== Septation ring formation regulator EzrA (ezrA), Staphylococcus aureus [Q2FXK8] ==

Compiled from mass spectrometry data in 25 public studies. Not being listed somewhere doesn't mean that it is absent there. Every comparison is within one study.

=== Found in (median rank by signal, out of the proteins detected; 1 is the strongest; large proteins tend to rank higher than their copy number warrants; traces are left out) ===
• cultured cells — #220 of 1300 (22 studies, middle half 130 to 260)

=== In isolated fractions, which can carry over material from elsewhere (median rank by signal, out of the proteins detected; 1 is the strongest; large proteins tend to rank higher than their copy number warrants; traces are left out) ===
• cultured cells, insoluble fraction — #54 of 600 (1 study)
• cultured cells, cell surface — #110 of 660 (2 studies)
• cultured cells, culture medium — #370 of 1400 (1 study)

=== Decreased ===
• monensin-resistant mutant 3 vs susceptible parent strain, in Staphylococcus aureus USA300 JE2 strains grown in Mueller-Hinton broth: 1.8x (n=2)
• monensin-resistant mutant 4 vs susceptible parent strain, in Staphylococcus aureus USA300 JE2 strains grown in Mueller-Hinton broth: 1.3x (n=2)
• 3.13 µM I16 vs DMSO, stationary phase, in Staphylococcus aureus NCTC 8325 cultures in stationary growth phase: 1.7x (n=3)

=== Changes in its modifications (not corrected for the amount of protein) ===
• S260 phosphorylation (Q2FXK8): acidic pH 5.5 vs pH 7.4, wild type, in Staphylococcus aureus NCTC 8325 cells: 1.9x lower (n=4)
• S441 phosphorylation (Q2FXK8): acidic pH 5.5 vs pH 7.4, wild type, in Staphylococcus aureus NCTC 8325 cells: 2x lower (n=4)
• S465 phosphorylation (Q2FXK8): acidic pH 5.5 vs pH 7.4, wild type, in Staphylococcus aureus NCTC 8325 cells: 8.1x lower (n=4)